Canis lupus MTAP (S-methyl-5'-thioadenosine phosphorylase)

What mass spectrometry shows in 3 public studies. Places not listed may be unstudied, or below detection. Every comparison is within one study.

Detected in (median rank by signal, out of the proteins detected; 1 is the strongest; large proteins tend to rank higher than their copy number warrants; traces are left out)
  endothelial colony-forming cells; no. 950 of 7200 (1 study)
  mammary tumor; no. 720 of 2000 (1 study)

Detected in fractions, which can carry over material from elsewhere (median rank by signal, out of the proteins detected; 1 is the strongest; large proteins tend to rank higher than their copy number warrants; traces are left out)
  proximal colon, mucus; no. 560 of 3200 (1 study)
  cecum, mucus; no. 630 of 2700 (1 study)
  duodenum, mucus; no. 730 of 3300 (1 study)
  ileum, mucus; no. 870 of 3100 (1 study)
  jejunum, mucus; no. 980 of 3500 (1 study)
  distal colon, mucus; no. 1000 of 3600 (1 study)